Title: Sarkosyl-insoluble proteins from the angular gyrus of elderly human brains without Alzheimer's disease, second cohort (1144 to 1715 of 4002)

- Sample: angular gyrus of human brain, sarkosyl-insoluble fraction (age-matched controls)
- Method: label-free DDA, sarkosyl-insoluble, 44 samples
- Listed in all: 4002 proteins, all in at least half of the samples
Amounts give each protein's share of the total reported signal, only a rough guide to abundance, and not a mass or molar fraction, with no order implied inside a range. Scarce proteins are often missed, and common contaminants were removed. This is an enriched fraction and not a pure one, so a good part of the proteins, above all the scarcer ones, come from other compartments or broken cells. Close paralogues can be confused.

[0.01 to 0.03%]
- A1BG (Alpha-1B-glycoprotein)
- ABCA7 (Phospholipid-transporting ATPase ABCA7)
- ABCF1 (ATP-binding cassette sub-family F member 1)
- ABHD14B (Putative protein-lysine deacylase ABHD14B)
- ABI1 (Abl interactor 1)
- ABI2 (Abl interactor 2)
- ACOT9 (Acyl-coenzyme A thioesterase 9, mitochondrial)
- ADAM10 (Disintegrin and metalloproteinase domain-containing protein 10)
- ADAM22 (Disintegrin and metalloproteinase domain-containing protein 22)
- ADAMTSL3 (ADAMTS-like protein 3)
- ADHFE1 (Hydroxyacid-oxoacid transhydrogenase, mitochondrial)
- ADIRF (Adipogenesis regulatory factor)
- ADPRS (ADP-ribosylhydrolase ARH3)
- ADSS2 (Adenylosuccinate synthetase isozyme 2)
- AGAP3 (Arf-GAP with GTPase, ANK repeat and PH domain-containing protein 3)
- AGO2 (Protein argonaute-2)
- AIFM1 (Apoptosis-inducing factor 1, mitochondrial)
- AKAP9 (A-kinase anchor protein 9)
- ALDH1A3 (Retinaldehyde dehydrogenase 3)
- AMER2 (APC membrane recruitment protein 2)
- ANK3 (Ankyrin-3)
- ANLN (Anillin)
- ANXA2 (Annexin A2)
- AOC3 (Amine oxidase [copper-containing] 3)
- APEX1 (DNA repair nuclease/redox regulator APEX1)
- APLP1 (Amyloid beta precursor like protein 1)
- APPL1 (DCC-interacting protein 13-alpha)
- APRT (Adenine phosphoribosyltransferase)
- ARHGDIB (Rho GDP-dissociation inhibitor 2)
- ARPC4 (Actin-related protein 2/3 complex subunit 4)
- ARPC5 (Actin-related protein 2/3 complex subunit 5)
- ASH1L (Histone-lysine N-methyltransferase ASH1L)
- ATL1 (Atlastin-1)
- ATP12A (Potassium-transporting ATPase alpha chain 2)
- ATP4A (Potassium-transporting ATPase alpha chain 1)
- ATP6V1F (V-type proton ATPase subunit F)
- ATP6V1G2 (V-type proton ATPase subunit G 2)
- ATP8A1 (Phospholipid-transporting ATPase IA)
- AZGP1 (Zinc-alpha-2-glycoprotein)
- B2M (Beta-2-microglobulin)
- BAIAP2 (BAR/IMD domain-containing adapter protein 2)
- BCAM (Basal cell adhesion molecule)
- BCAP31 (B-cell receptor-associated protein 31)
- BPGM (Bisphosphoglycerate mutase)
- BPNT1 (3'(2'),5'-bisphosphate nucleotidase 1)
- BRK1 (Protein BRICK1)
- BSG (Basigin)
- BTAF1 (TATA-binding protein-associated factor 172)
- BUB3 (Mitotic checkpoint protein BUB3)
- C1QBP (Complement component 1 Q subcomponent-binding protein, mitochondrial)
- C4A (Complement C4-A)
- C4B (Complement C4-B)
- C5 (Complement C5)
- CAB39L (Calcium-binding protein 39-like)
- CABP1 (Calcium-binding protein 1)
- CACNA1E (Voltage-dependent R-type calcium channel subunit alpha-1E)
- CAMKV (CaM kinase-like vesicle-associated protein)
- CAPNS1 (Calpain small subunit 1)
- CARHSP1 (Calcium-regulated heat-stable protein 1)
- CARMIL2 (Capping protein, Arp2/3 and myosin-I linker protein 2)
- CARNS1 (Carnosine synthase 1)
- CAV1 (Caveolin-1)
- CCDC6 (Coiled-coil domain-containing protein 6)
- CCDC88C (Protein Daple)
- CD163 (Scavenger receptor cysteine-rich type 1 protein M130)
- CD200 (OX-2 membrane glycoprotein)
- CD44 (CD44 antigen)
- CD5L (CD5 antigen-like)
- CD63 (CD63 antigen)
- CDC5L (Cell division cycle 5-like protein)
- CDH2 (Cadherin-2)
- CEND1 (Cell cycle exit and neuronal differentiation protein 1)
- CHD2 (Chromodomain-helicase-DNA-binding protein 2)
- CHMP1A (Charged multivesicular body protein 1a)
- CHMP4B (Charged multivesicular body protein 4b)
- CIBAR2 (CBY1-interacting BAR domain-containing protein 2)
- CNN3 (Calponin-3)
- CNTFR (Ciliary neurotrophic factor receptor subunit alpha)
- COL11A1 (Collagen alpha-1(XI) chain)
- COL4A2 (Collagen alpha-2(IV) chain)
- COLEC12 (Collectin-12)
- COPS3 (COP9 signalosome complex subunit 3)
- COPS5 (COP9 signalosome complex subunit 5)
- COPS6 (COP9 signalosome complex subunit 6)
- COX5A (Cytochrome c oxidase subunit 5A, mitochondrial)
- COX5B (Cytochrome c oxidase subunit 5B, mitochondrial)
- CPSF6 (Cleavage and polyadenylation specificity factor subunit 6)
- CRKL (Crk-like protein)
- CTSZ (Cathepsin Z)
- CUL4B (Cullin-4B)
- CYFIP1 (Cytoplasmic FMR1-interacting protein 1)
- DENR (Density-regulated protein)
- DERA (Deoxyribose-phosphate aldolase)
- DGLUCY (D-glutamate cyclase, mitochondrial)
- DLG3 (Disks large homolog 3)
- DMTN (Dematin)
- DNAI7 (Dynein axonemal intermediate chain 7)
- DNAJB1 (DnaJ homolog subfamily B member 1)
- DNAJC5 (DnaJ homolog subfamily C member 5)
- DNM2 (Dynamin-2)
- DNM3 (Dynamin-3)
- DPP9 (Dipeptidyl peptidase 9)
- DPY19L2 (Probable C-mannosyltransferase DPY19L2)
- DPYD (Dihydropyrimidine dehydrogenase [NADP(+)])
- DSTN (Destrin)
- DUSP3 (Dual specificity protein phosphatase 3)
- DYNC1I2 (Cytoplasmic dynein 1 intermediate chain 2)
- DYNC1LI2 (Cytoplasmic dynein 1 light intermediate chain 2)
- ECHDC2 (Enoyl-CoA hydratase domain-containing protein 2, mitochondrial)
- ECI1 (Enoyl-CoA delta isomerase 1, mitochondrial)
- EDF1 (Endothelial differentiation-related factor 1)
- EIF2S1 (Eukaryotic translation initiation factor 2 subunit 1)
- EIF3CL (Eukaryotic translation initiation factor 3 subunit C-like protein)
- EIF3J (Eukaryotic translation initiation factor 3 subunit J)
- EIF4H (Eukaryotic translation initiation factor 4H)
- ELOB (Elongin-B)
- EML1 (Echinoderm microtubule-associated protein-like 1)
- ENOPH1 (Enolase-phosphatase E1)
- ENSA (Alpha-endosulfine)
- EPB41L4B (Band 4.1-like protein 4B)
- EPS15L1 (Epidermal growth factor receptor substrate 15-like 1)
- ERMN (Ermin)
- ERO1A (ERO1-like protein alpha)
- EWSR1 (RNA-binding protein EWS)
- FAM120AOS (Uncharacterized protein FAM120AOS)
- FAM81A (Protein FAM81A)
- FBLN1 (Fibulin-1)
- FCN3 (Ficolin-3)
- FER1L6 (Fer-1-like protein 6)
- FGD2 (FYVE, RhoGEF and PH domain-containing protein 2)
- FHL1 (Four and a half LIM domains protein 1)
- FJX1 (Four-jointed box protein 1)
- FKBP1A (Peptidyl-prolyl cis-trans isomerase FKBP1A)
- FLT1 (Vascular endothelial growth factor receptor 1)
- FSIP2 (Fibrous sheath-interacting protein 2)
- FTMT (Ferritin, mitochondrial)
- GFPT1 (Glutamine--fructose-6-phosphate aminotransferase [isomerizing] 1)
- GLS (Glutaminase kidney isoform, mitochondrial)
- GMPPB (Mannose-1-phosphate guanylyltransferase catalytic subunit beta)
- GNAZ (Guanine nucleotide-binding protein G(z) subunit alpha)
- GNB2 (Guanine nucleotide-binding protein G(I)/G(S)/G(T) subunit beta-2)
- GNB5 (Guanine nucleotide-binding protein subunit beta-5)
- GNG10 (Guanine nucleotide-binding protein G(I)/G(S)/G(O) subunit gamma-10)
- GNS (N-acetylglucosamine-6-sulfatase)
- GPC1 (Glypican-1)
- GPM6B (Neuronal membrane glycoprotein M6-b)
- GPR37L1 (G-protein coupled receptor 37-like 1)
- GPX3 (Glutathione peroxidase 3)
- GRM3 (Metabotropic glutamate receptor 3)
- GSTT1 (Glutathione S-transferase theta-1)
- GSTT2 (Glutathione S-transferase theta-2)
- GTF3C3 (General transcription factor 3C polypeptide 3)
- H1-2 (Histone H1.2)
- H2BC5 (Histone H2B type 1-D)
- HDGF (Hepatoma-derived growth factor)
- HDGFL3 (Hepatoma-derived growth factor-related protein 3)
- HDLBP (Vigilin)
- HEBP2 (Heme-binding protein 2)
- HIP1R (Huntingtin-interacting protein 1-related protein)
- HMGCS1 (Hydroxymethylglutaryl-CoA synthase, cytoplasmic)
- HNMT (Histamine N-methyltransferase)
- HNRNPDL (Heterogeneous nuclear ribonucleoprotein D-like)
- HNRNPM (Heterogeneous nuclear ribonucleoprotein M)
- HNRNPR (Heterogeneous nuclear ribonucleoprotein R)
- HPCAL1 (Hippocalcin-like protein 1)
- HSD17B4 (Peroxisomal multifunctional enzyme type 2)
- HSDL2 (Hydroxysteroid dehydrogenase-like protein 2)
- HSPB1 (Heat shock protein beta-1)
- HTD2 (Hydroxyacyl-thioester dehydratase type 2, mitochondrial)
- HTRA2 (Serine protease HTRA2, mitochondrial)
- IDE (Insulin-degrading enzyme)
- IDH3G (Isocitrate dehydrogenase [NAD] subunit gamma, mitochondrial)
- IGHG4 (Immunoglobulin heavy constant gamma 4)
- IGHV3-15 (Immunoglobulin heavy variable 3-15)
- IGHV3-30 (Immunoglobulin heavy variable 3-30)
- IGHV3-7 (Immunoglobulin heavy variable 3-7)
- IGLC6 (Immunoglobulin lambda constant 6)
- IGLON5 (IgLON family member 5)
- IGLV7-46 (Immunoglobulin lambda variable 7-46)
- IMPDH2 (Inosine-5'-monophosphate dehydrogenase 2)
- INF2 (Inverted formin-2)
- IPO7 (Importin-7)
- IRGQ (Immunity-related GTPase family Q protein)
- ITGA2 (Integrin alpha-2)
- ITGA7 (Integrin alpha-7)
- JAK2 (Tyrosine-protein kinase JAK2)
- JAM3 (Junctional adhesion molecule C)
- JPT1 (Jupiter microtubule associated homolog 1)
- JUP (Junction plakoglobin)
- KBTBD12 (Kelch repeat and BTB domain-containing protein 12)
- KCTD16 (BTB/POZ domain-containing protein KCTD16)
- KGD4 (Alpha-ketoglutarate dehydrogenase component 4)
- KIF1A (Kinesin-like protein KIF1A)
- KIRREL1 (Kin of IRRE-like protein 1)
- KRAS (GTPase KRas)
- LAMB1 (Laminin subunit beta-1)
- LAMP2 (Lysosome-associated membrane glycoprotein 2)
- LDHD (Probable D-lactate dehydrogenase, mitochondrial)
- LGALSL (Galectin-related protein)
- LHPP (Phospholysine phosphohistidine inorganic pyrophosphate phosphatase)
- LRCH2 (Leucine-rich repeat and calponin homology domain-containing protein 2)
- LRRC47 (Leucine-rich repeat-containing protein 47)
- LRRC57 (Leucine-rich repeat-containing protein 57)
- LSM4 (U6 snRNA-associated Sm-like protein LSm4)
- LY6H (Lymphocyte antigen 6H)
- LZTFL1 (Leucine zipper transcription factor-like protein 1)
- MAN2B2 (Epididymis-specific alpha-mannosidase)
- MAP1LC3A (Microtubule-associated protein 1 light chain 3 alpha)
- MAP7D1 (MAP7 domain-containing protein 1)
- MOV10L1 (RNA helicase Mov10l1)
- MRPL13 (Large ribosomal subunit protein uL13m)
- MRPL15 (Large ribosomal subunit protein uL15m)
- MRPL17 (Large ribosomal subunit protein bL17m)
- MRPL22 (Large ribosomal subunit protein uL22m)
- MRPL24 (Large ribosomal subunit protein uL24m)
- MRPL44 (Large ribosomal subunit protein mL44)
- MRPL45 (Large ribosomal subunit protein mL45)
- MT-CO2 (Cytochrome c oxidase subunit 2)
- MTHFD1 (C-1-tetrahydrofolate synthase, cytoplasmic)
- MTR (Methionine synthase)
- MYLK (Myosin light chain kinase, smooth muscle)
- MYO15B (Unconventional myosin-XVB)
- NAP1L1 (Nucleosome assembly protein 1-like 1)
- NAPRT (Nicotinate phosphoribosyltransferase)
- NCALD (Neurocalcin-delta)
- NCOR2 (Nuclear receptor corepressor 2)
- NDUFV1 (NADH dehydrogenase [ubiquinone] flavoprotein 1, mitochondrial)
- NEB (Nebulin)
- NECAB2 (N-terminal EF-hand calcium-binding protein 2)
- NECAP1 (Adaptin ear-binding coat-associated protein 1)
- NHLRC2 (NHL repeat-containing protein 2)
- NIPSNAP2 (Protein NipSnap homolog 2)
- NNT (NAD(P) transhydrogenase, mitochondrial)
- NPC2 (NPC intracellular cholesterol transporter 2)
- NPTN (Neuroplastin)
- NRN1 (Neuritin)
- NT5DC1 (5'-nucleotidase domain-containing protein 1)
- NUDT21 (Cleavage and polyadenylation specificity factor subunit 5)
- NUP98 (Nuclear pore complex protein Nup98-Nup96)
- NUTF2 (Nuclear transport factor 2)
- ORM2 (Alpha-1-acid glycoprotein 2)
- OSBPL1A (Oxysterol-binding protein-related protein 1)
- OSBPL6 (Oxysterol-binding protein-related protein 6)
- P2RX7 (P2X purinoceptor 7)
- PARP1 (Poly [ADP-ribose] polymerase 1)
- PARP4 (Protein mono-ADP-ribosyltransferase PARP4)
- PCBP1 (Poly(rC)-binding protein 1)
- PCDHA11 (Protocadherin alpha-11)
- PCLO (Protein piccolo)
- PCM1 (Pericentriolar material 1 protein)
- PCNT (Pericentrin)
- PCSK1 (Neuroendocrine convertase 1)
- PDE4B (3',5'-cyclic-AMP phosphodiesterase 4B)
- PDIA6 (Protein disulfide-isomerase A6)
- PFDN5 (Prefoldin subunit 5)
- PFKFB2 (6-phosphofructo-2-kinase/fructose-2,6-bisphosphatase 2)
- PGAM2 (Phosphoglycerate mutase 2)
- PGM3 (Phosphoacetylglucosamine mutase)
- PIN1 (Peptidyl-prolyl cis-trans isomerase NIMA-interacting 1)
- PLCE1 (1-phosphatidylinositol 4,5-bisphosphate phosphodiesterase epsilon-1)
- PLG (Plasminogen)
- PLXNA1 (Plexin-A1)
- PLXNB1 (Plexin-B1)
- PLXNB3 (Plexin-B3)
- POLR3C (DNA-directed RNA polymerase III subunit RPC3)
- PPL (Periplakin)
- PPM1B (Protein phosphatase 1B)
- PPME1 (Protein phosphatase methylesterase 1)
- PPP1CB (Serine/threonine-protein phosphatase PP1-beta catalytic subunit)
- PPP3R1 (Calcineurin subunit B type 1)
- PRELP (Prolargin)
- PRKCA (Protein kinase C alpha type)
- PRKCG (Protein kinase C gamma type)
- PROX1 (Prospero homeobox protein 1)
- PRPF19 (Pre-mRNA-processing factor 19)
- PRPS1 (Ribose-phosphate pyrophosphokinase 1)
- PRPSAP1 (Phosphoribosyl pyrophosphate synthase-associated protein 1)
- PSD3 (PH and SEC7 domain-containing protein 3)
- PSMC4 (26S proteasome regulatory subunit 6B)
- PSMC6 (26S proteasome regulatory subunit 10B)
- PSMD3 (26S proteasome non-ATPase regulatory subunit 3)
- PSME4 (Proteasome activator complex subunit 4)
- PTGR2 (Prostaglandin reductase 2)
- PTPRD (Receptor-type tyrosine-protein phosphatase delta)
- PURA (Transcriptional activator protein Pur-alpha)
- Q6ZTK2 (Putative uncharacterized protein LOC400499)
- RAB4A (Ras-related protein Rab-4A)
- RAB8A (Ras-related protein Rab-8A)
- RBP1 (Retinol-binding protein 1)
- REEP5 (Receptor expression-enhancing protein 5)
- RGS6 (Regulator of G-protein signaling 6)
- RHOB (Rho-related GTP-binding protein RhoB)
- RHOQ (Rho-related GTP-binding protein RhoQ)
- RIF1 (Telomere-associated protein RIF1)
- RIPOR2 (Rho family-interacting cell polarization regulator 2)
- RPL13 (Large ribosomal subunit protein eL13)
- RPL22 (Large ribosomal subunit protein eL22)
- RPL34 (Large ribosomal subunit protein eL34)
- RPL5 (Large ribosomal subunit protein uL18)
- RPS16 (Small ribosomal subunit protein uS9)
- RPS19 (Small ribosomal subunit protein eS19)
- RPS3A (Small ribosomal subunit protein eS1)
- RPS6 (Small ribosomal subunit protein eS6)
- RPS6KA5 (Ribosomal protein S6 kinase alpha-5)
- RUFY3 (Protein RUFY3)
- S100A6 (Protein S100-A6)
- SAT2 (Thialysine N-epsilon-acetyltransferase)
- SDCBP (Syntenin-1)
- SEPTIN10 (Septin-10)
- SEPTIN4 (Septin-4)
- SERPINB9 (Serpin B9)
- SERPINF1 (Pigment epithelium-derived factor)
- SH3GL1 (Endophilin-A2)
- SH3KBP1 (SH3 domain-containing kinase-binding protein 1)
- SHROOM3 (Protein Shroom3)
- SHTN1 (Shootin-1)
- SIAE (Sialate O-acetylesterase)
- SIRPA (Tyrosine-protein phosphatase non-receptor type substrate 1)
- SLAIN2 (SLAIN motif-containing protein 2)
- SLC17A7 (Vesicular glutamate transporter 1)
- SLC3A2 (Amino acid transporter heavy chain SLC3A2)
- SLC44A2 (Choline transporter-like protein 2)
- SMTN (Smoothelin)
- SNRPB2 (U2 small nuclear ribonucleoprotein B'')
- SNRPF (Small nuclear ribonucleoprotein F)
- SPARCL1 (SPARC-like protein 1)
- SPATA31H1 (Spermatogenesis-associated protein 31H1)
- SRM (Spermidine synthase)
- SRRM1 (Serine/arginine repetitive matrix protein 1)
- SRSF1 (Serine/arginine-rich splicing factor 1)
- SSB (Lupus La protein)
- STX12 (Syntaxin-12)
- STX7 (Syntaxin-7)
- SUGT1 (Protein SGT1 homolog)
- SV2B (Synaptic vesicle glycoprotein 2B)
- SYN3 (Synapsin-3)
- SZT2 (KICSTOR complex protein SZT2)
- TBC1D10B (TBC1 domain family member 10B)
- TFG (Protein TFG)
- THSD4 (Thrombospondin type-1 domain-containing protein 4)
- THSD7B (Thrombospondin type-1 domain-containing protein 7B)
- TMEM30A (Cell cycle control protein 50A)
- TNRC18 (Trinucleotide repeat-containing gene 18 protein)
- TNS2 (Tensin-2)
- TOM1L2 (TOM1-like protein 2)
- TP53BP1 (TP53-binding protein 1)
- TPD52L2 (Tumor protein D54)
- TRAIP (E3 ubiquitin-protein ligase TRAIP)
- TRDN (Triadin)
- TSHZ1 (Teashirt homolog 1)
- TSPAN7 (Tetraspanin-7)
- TUBA8 (Tubulin alpha-8 chain)
- TUBB (Tubulin beta chain)
- TUBB4B (Tubulin beta-4B chain)
- TUBB6 (Tubulin beta-6 chain)
- UBE2M (NEDD8-conjugating enzyme Ubc12)
- UBE2V1 (Ubiquitin-conjugating enzyme E2 variant 1)
- UGGT2 (UDP-glucose:glycoprotein glucosyltransferase 2)
- UMOD (Uromodulin)
- UNC13B (Protein unc-13 homolog B)
- USP5 (Ubiquitin carboxyl-terminal hydrolase 5)
- UTP6 (U3 small nucleolar RNA-associated protein 6 homolog)
- VAPA (Vesicle-associated membrane protein-associated protein A)
- VPS13A (Intermembrane lipid transfer protein VPS13A)
- VPS13C (Intermembrane lipid transfer protein VPS13C)
- VTN (Vitronectin)
- WDR59 (GATOR2 complex protein WDR59)
- XIRP1 (Xin actin-binding repeat-containing protein 1)
- XIRP2 (Xin actin-binding repeat-containing protein 2)
- XRCC5 (X-ray repair cross-complementing protein 5)
- YKT6 (Synaptobrevin homolog YKT6)

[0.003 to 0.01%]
- ABCE1 (ATP-binding cassette sub-family E member 1)
- ACSS3 (Acyl-CoA synthetase short-chain family member 3, mitochondrial)
- ACTN2 (Alpha-actinin-2)
- ACTR1A (Alpha-centractin)
- ADAP1 (Arf-GAP with dual PH domain-containing protein 1)
- ADGRF3 (Adhesion G-protein coupled receptor F3)
- AGO1 (Protein argonaute-1)
- AGT (Angiotensinogen)
- ALDOB (Fructose-bisphosphate aldolase B)
- AMBP (Protein AMBP)
- API5 (Apoptosis inhibitor 5)
- AQP7B (Putative aquaporin-7B)
- ARL3 (ADP-ribosylation factor-like protein 3)
- ARL6IP4 (ADP-ribosylation factor-like protein 6-interacting protein 4)
- ARPP19 (cAMP-regulated phosphoprotein 19)
- ASL (Argininosuccinate lyase)
- ATP5F1C (ATP synthase F(1) complex subunit gamma, mitochondrial)
- ATP5ME (ATP synthase F(0) complex subunit e, mitochondrial)
- ATP5PB (ATP synthase peripheral stalk subunit b, mitochondrial)
- ATXN10 (Ataxin-10)
- BOD1L1 (Biorientation of chromosomes in cell division protein 1-like 1)
- BRD8 (Bromodomain-containing protein 8)
- BST1 (ADP-ribosyl cyclase/cyclic ADP-ribose hydrolase 2)
- BTBD8 (BTB/POZ domain-containing protein 8)
- C11orf68 (UPF0696 protein C11orf68)
- C1QTNF5 (Complement C1q tumor necrosis factor-related protein 5)
- CAPN9 (Calpain-9)
- CCDC150 (Coiled-coil domain-containing protein 150)
- CCDC18 (Coiled-coil domain-containing protein 18)
- CD55 (Complement decay-accelerating factor)
- CD81 (CD81 antigen)
- CHGA (Chromogranin-A)
- CLIC1 (Chloride intracellular channel protein 1)
- CNN1 (Calponin-1)
- CNTROB (Centrobin)
- COG4 (Conserved oligomeric Golgi complex subunit 4)
- COL17A1 (Collagen alpha-1(XVII) chain)
- CPVL (Probable serine carboxypeptidase CPVL)
- CRK (Adapter molecule crk)
- CTNNA3 (Catenin alpha-3)
- CTNNB1 (Catenin beta-1)
- CTSH (Pro-cathepsin H)
- DCBLD2 (Discoidin, CUB and LCCL domain-containing protein 2)
- DCHS2 (Protocadherin-23)
- DCTN3 (Dynactin subunit 3)
- DCTN4 (Dynactin subunit 4)
- DDHD1 (Phospholipase DDHD1)
- DIABLO (Diablo IAP-binding mitochondrial protein)
- DIP2A (Disco-interacting protein 2 homolog A)
- DIP2C (Disco-interacting protein 2 homolog C)
- DKK3 (Dickkopf-related protein 3)
- DLG1 (Disks large homolog 1)
- DLG5 (Disks large homolog 5)
- DNAH1 (Dynein axonemal heavy chain 1)
- DOCK7 (Dedicator of cytokinesis protein 7)
- DUT (Deoxyuridine 5'-triphosphate nucleotidohydrolase, mitochondrial)
- DYNC1I1 (Cytoplasmic dynein 1 intermediate chain 1)
- DYNC2H1 (Cytoplasmic dynein 2 heavy chain 1)
- EHBP1 (EH domain-binding protein 1)
- EIF3I (Eukaryotic translation initiation factor 3 subunit I)
- EPAS1 (Endothelial PAS domain-containing protein 1)
- EPM2A (Laforin)
- FDXR (NADPH:adrenodoxin oxidoreductase, mitochondrial)
- FHIT (Bis(5'-adenosyl)-triphosphatase)
- FIGN (Fidgetin)
- FMNL1 (Formin-like protein 1)
- GAD2 (Glutamate decarboxylase 2)
- GALM (Galactose mutarotase)
- GCA (Grancalcin)
- GLUD2 (Glutamate dehydrogenase 2, mitochondrial)
- GNA13 (Guanine nucleotide-binding protein subunit alpha-13)
- GNG5 (Guanine nucleotide-binding protein G(I)/G(S)/G(O) subunit gamma-5)
- GNL1 (Guanine nucleotide-binding protein-like 1)
- GPKOW (G-patch domain and KOW motifs-containing protein)
- GPRC5B (G-protein coupled receptor family C group 5 member B)
- GRK7 (Rhodopsin kinase GRK7)
- GSTZ1 (Maleylacetoacetate isomerase)
- H3C1 (Histone H3.1)
- HINT3 (Adenosine 5'-monophosphoramidase HINT3)
- HNRNPH3 (Heterogeneous nuclear ribonucleoprotein H3)
- HOMER1 (Homer protein homolog 1)
- HPCAL4 (Hippocalcin-like protein 4)
- HYOU1 (Hypoxia up-regulated protein 1)
- IGFN1 (Immunoglobulin-like and fibronectin type III domain-containing protein 1)
- IGHA2 (Immunoglobulin heavy constant alpha 2)
- IGHV3-11 (Immunoglobulin heavy variable 3-11)
- IGLV1-40 (Immunoglobulin lambda variable 1-40)
- IGLV1-51 (Immunoglobulin lambda variable 1-51)
- INPP5A (Inositol polyphosphate-5-phosphatase A)
- IQCG (Dynein regulatory complex protein 9)
- IST1 (IST1 homolog)
- ITCH (E3 ubiquitin-protein ligase Itchy homolog)
- ITGA1 (Integrin alpha-1)
- ITSN1 (Intersectin-1)
- KIF26A (Kinesin-like protein KIF26A)
- KMT2D (Histone-lysine N-methyltransferase 2D)
- LGI3 (Leucine-rich repeat LGI family member 3)
- LSM6 (U6 snRNA-associated Sm-like protein LSm6)
- LSM8 (U6 snRNA-associated Sm-like protein LSm8)
- MAL2 (Protein MAL2)
- MAP1LC3B2 (Microtubule-associated protein 1 light chain 3 beta 2)
- MAP7D2 (MAP7 domain-containing protein 2)
- MFGE8 (Lactadherin)
- MRPL21 (Large ribosomal subunit protein bL21m)
- MRPL39 (Large ribosomal subunit protein mL39)
- MRPL9 (Large ribosomal subunit protein bL9m)
- MTO1 (5-taurinomethyluridine-[tRNA] synthase subunit MTO1, mitochondrial)
- MVD (Diphosphomevalonate decarboxylase)
- MYADM (Myeloid-associated differentiation marker)
- MYL6 (Myosin light polypeptide 6)
- NCS1 (Neuronal calcium sensor 1)
- NDST1 (Bifunctional heparan sulfate N-deacetylase/N-sulfotransferase 1)
- NDUFAB1 (Acyl carrier protein, mitochondrial)
- NECTIN1 (Nectin-1)
- NONO (Non-POU domain-containing octamer-binding protein)
- NT5C2 (Cytosolic purine 5'-nucleotidase)
- NUP210 (Nuclear pore membrane glycoprotein 210)
- ORM1 (Alpha-1-acid glycoprotein 1)
- PABPC4 (Polyadenylate-binding protein 4)
- PANK4 (4'-phosphopantetheine phosphatase)
- PCBP2 (Poly(rC)-binding protein 2)
- PDE1A (Dual specificity calcium/calmodulin-dependent 3',5'-cyclic nucleotide phosphodiesterase 1A)
- PEF1 (Peflin)
- PGK2 (Phosphoglycerate kinase 2)
- PICALM (Phosphatidylinositol-binding clathrin assembly protein)
- PIR (Pirin)
- PITPNB (Phosphatidylinositol transfer protein beta isoform)
- PLCXD3 (PI-PLC X domain-containing protein 3)
- PLK1 (Serine/threonine-protein kinase PLK1)
- POLQ (DNA polymerase theta)
- PPP1R1B (Protein phosphatase 1 regulatory subunit 1B)
- PRPF40A (Pre-mRNA-processing factor 40 homolog A)
- PRRC2A (Protein PRRC2A)
- PSG6 (Pregnancy-specific beta-1-glycoprotein 6)
- PSMC1 (26S proteasome regulatory subunit 4)
- PSMC3 (26S proteasome regulatory subunit 6A)
- PSMD11 (26S proteasome non-ATPase regulatory subunit 11)
- PTMS (Parathymosin)
- PYGL (Glycogen phosphorylase, liver form)
- PZP (Pregnancy zone protein)
- RAB4B (Ras-related protein Rab-4B)
- RABL6 (Rab-like protein 6)
- RAP2A (Ras-related protein Rap-2a)
- RBMX (RNA-binding motif protein, X chromosome)
- RNASET2 (Ribonuclease T2)
- RPL13A (Large ribosomal subunit protein uL13)
- RPL21 (Large ribosomal subunit protein eL21)
- RPL24 (Large ribosomal subunit protein eL24)
- RPL27 (Large ribosomal subunit protein eL27)
- RPL32 (Large ribosomal subunit protein eL32)
- RPS2 (Small ribosomal subunit protein uS5)
- RPS21 (Small ribosomal subunit protein eS21)
- RPS24 (Small ribosomal subunit protein eS24)
- RPS25 (Small ribosomal subunit protein eS25)
- RRAS (Ras-related protein R-Ras)
- S100A1 (Protein S100-A1)
- S100B (Protein S100-B)
- SCIN (Scinderin)
- SCRN2 (Secernin-2)
- SERBP1 (SERPINE1 mRNA-binding protein 1)
- SGSH (N-sulphoglucosamine sulphohydrolase)
- SH3BGRL2 (SH3 domain-binding glutamic acid-rich-like protein 2)
- SH3BGRL3 (SH3 domain-binding glutamic acid-rich-like protein 3)
- SHE (SH2 domain-containing adapter protein E)
- SHMT2 (Serine hydroxymethyltransferase, mitochondrial)
- SLC17A8 (Vesicular glutamate transporter 3)
- SLC4A4 (Electrogenic sodium bicarbonate cotransporter 1)
- SLC6A17 (Sodium-dependent neutral amino acid transporter SLC6A17)
- SMG1 (Serine/threonine-protein kinase SMG1)
- SNTA1 (Alpha-1-syntrophin)
- SNX2 (Sorting nexin-2)
- SNX5 (Sorting nexin-5)
- SOD3 (Extracellular superoxide dismutase [Cu-Zn])
- SORT1 (Sortilin)
- SPTA1 (Spectrin alpha chain, erythrocytic 1)
- SPTLC3 (Serine palmitoyltransferase 3)
- SUCLG2 (Succinate--CoA ligase [GDP-forming] subunit beta, mitochondrial)
- SULT4A1 (Sulfotransferase 4A1)
- SYNE1 (Nesprin-1)
- SYNPO (Synaptopodin)
- TANGO6 (Transport and Golgi organization protein 6 homolog)
- TIPRL (TIP41-like protein)
- TMSB4X (Thymosin beta-4)
- TNN (Tenascin-N)
- TOM1 (Target of Myb1 membrane trafficking protein)
- TRPS1 (Zinc finger transcription factor Trps1)
- TSC22D4 (TSC22 domain family protein 4)
- TTC21B (Tetratricopeptide repeat protein 21B)
- TTYH1 (Protein tweety homolog 1)
- TUFM (Elongation factor Tu, mitochondrial)
- U2AF2 (Splicing factor U2AF 65 kDa subunit)
- UBA3 (NEDD8-activating enzyme E1 catalytic subunit)
- UBR5 (E3 ubiquitin-protein ligase UBR5)
- UFD1 (Ubiquitin recognition factor in ER-associated degradation protein 1)
- UNC13C (Protein unc-13 homolog C)
- UQCRFS1 (Cytochrome b-c1 complex subunit Rieske, mitochondrial)
- URB1 (Nucleolar pre-ribosomal-associated protein 1)
- VBP1 (Prefoldin subunit 3)
- VPS26A (Vacuolar protein sorting-associated protein 26A)
- WDR7 (WD repeat-containing protein 7)
- XRN1 (5'-3' exoribonuclease 1)